# Sus scrofa ACSM2B – Uncharacterized protein

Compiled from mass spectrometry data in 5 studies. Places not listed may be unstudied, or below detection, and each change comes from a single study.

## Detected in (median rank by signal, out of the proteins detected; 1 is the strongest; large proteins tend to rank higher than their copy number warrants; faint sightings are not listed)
• kidney  #14 of 3300 (1 study)
• glomerulus  #270 of 1400 (1 study)
• liver  #570 of 3700 (2 studies, 260 to 890)

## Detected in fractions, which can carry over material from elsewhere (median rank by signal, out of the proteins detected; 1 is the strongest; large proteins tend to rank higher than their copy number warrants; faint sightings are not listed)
• kidney, cytosol  #86 of 1600 (1 study)
• liver, cytosol  #280 of 1300 (1 study)